Title: MAP3K13 – Mitogen-activated protein kinase kinase kinase 13, Homo sapiens

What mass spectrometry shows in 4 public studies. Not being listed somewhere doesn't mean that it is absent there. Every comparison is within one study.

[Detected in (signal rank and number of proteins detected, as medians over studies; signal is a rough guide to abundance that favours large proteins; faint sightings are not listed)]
- melanoma — rank 2700 of 7300 (1 study)
- prefrontal cortex — rank 4400 of 8500 (1 study)
- MAST109 cells — rank 5600 of 8700 (1 study)

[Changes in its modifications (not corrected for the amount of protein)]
- S572 phosphorylation (O43283): human HepG2 cells; 10% serum (10 min) vs untreated: 4× lower (n=4)